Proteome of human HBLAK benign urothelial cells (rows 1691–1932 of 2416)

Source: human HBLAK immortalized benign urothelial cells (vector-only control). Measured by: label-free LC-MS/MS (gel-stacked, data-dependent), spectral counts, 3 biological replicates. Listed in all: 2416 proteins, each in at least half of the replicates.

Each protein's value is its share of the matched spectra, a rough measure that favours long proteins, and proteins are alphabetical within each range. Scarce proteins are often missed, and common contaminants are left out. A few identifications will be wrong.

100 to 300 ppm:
- ABCC3
- ACAT2
- ACP2
- ACSS1
- ADPGK
- AGFG1
- AGTRAP
- AKAP8L
- ALDH1A1
- ALDH1L1
- ALDH6A1
- ANAPC1
- ANXA8
- APOO
- ARF4
- ARMC10
- ARSB
- ARSK
- ATM
- ATP6AP1
- ATP6V1H
- ATPAF2
- BPNT2
- CARS2
- CBX1
- CBX5
- CD151
- CD47
- CDC40
- CDKN2AIP
- CELF1
- CENPB
- CERS2
- CHAMP1
- CLIC4
- CLINT1
- CLN5
- CNN2
- COPS8
- COX6B1
- CPT1A
- CSNK2B
- CTTN
- CUL4A
- DHODH
- DHRS7B
- DHX37
- DIMT1
- DOLPP1
- ECPAS
- EIF3J
- EIF4E
- EMC3
- ERCC3
- EXOSC2
- FGFBP1
- FHL2
- FIP1L1
- FLAD1
- FLII
- FNDC3B
- FOXRED1
- FTH1
- GADD45GIP1
- GALNT1
- GLT8D1
- GNPAT
- GOLGA5
- GOSR1
- GRSF1
- HACD4
- HPCAL1
- HSD17B8
- INTS11
- INTS13
- INTS2
- ITM2B
- KDELR1
- KYAT3
- LACTB
- LGALS3
- LGALS8
- LIG3
- LPCAT4
- LRRC47
- LSM2
- LSM7
- LUC7L2
- MAK16
- MBNL1
- MCCC1
- MCM3AP
- METAP1
- MFGE8
- MFN2
- MGAT2
- MOB4
- MORC3
- MPHOSPH8
- MRPL22
- MRPL46
- MRPL47
- MRPS30
- MRTO4
- MTX1
- NACA
- NCAPD2
- NDUFA6
- NELFA
- NHP2
- NNMT
- NOC4L
- NR2C2
- NTPCR
- NUP62
- OGT
- ORC4
- PAF1
- PAPSS1
- PCYOX1L
- PDHX
- PDP1
- PDXK
- PIK3C2A
- PLA2G15
- PLCB3
- PLXNA2
- POGLUT1
- POLD1
- POTEF
- PPP1R13L
- PRDX2
- PREB
- PRKAR2A
- PRPF3
- PTGES3
- RAB13
- RCC2
- RETREG3
- RFT1
- RIC8A
- RNF40
- RNMT
- RPL23
- RPS14
- RPS17
- RPS20
- RTRAF
- S100A10
- SCAMP2
- SDC4
- SEMA3C
- SENP3
- SEPTIN11
- SERPINE1
- SF3B6
- SLC12A9
- SLC30A9
- SMAD3
- SNX2
- SRRM1
- SSR1
- ST13P4
- THOC5
- TIMM9
- TMBIM1
- TMED4
- TMEM209
- TOR1A
- TOR1AIP2
- TRIM14
- TRRAP
- UMPS
- UNC13D
- UQCRB
- URB1
- VPS13A
- VRK2
- WARS1
- WDR33
- YWHAH
- YWHAQ
- ZW10

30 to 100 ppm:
- ABHD14B
- AIDA
- ANO10
- ANXA7
- ATP6V1G1
- ATRX
- COQ8B
- COX5A
- CRELD2
- DAG1
- DEK
- EEF1B2
- EHMT1
- EIF2AK2
- GLA
- GRN
- GUF1
- H1-10
- H2BC26
- HEXIM1
- IAH1
- MED15
- MED17
- MIX23
- MRPL4
- MRPS17
- MRPS25
- NDUFAF3
- NT5DC2
- ORC3
- OTUB1
- PAK1IP1
- PCID2
- PGM1
- PITPNB
- PPIG
- PRPF31
- PSMB4
- RAB4B
- RAB9A
- RFC1
- RPLP1
- SLC25A15
- SLC30A6
- SLC35A4
- SMARCD1
- SNRPB2
- SNX6
- SPINT2
- STRN
- STX5
- TGOLN2
- TMEM126A
- UBQLN2
- UGT8
- UTP14A
- WBP11
- WDR11
- XRCC1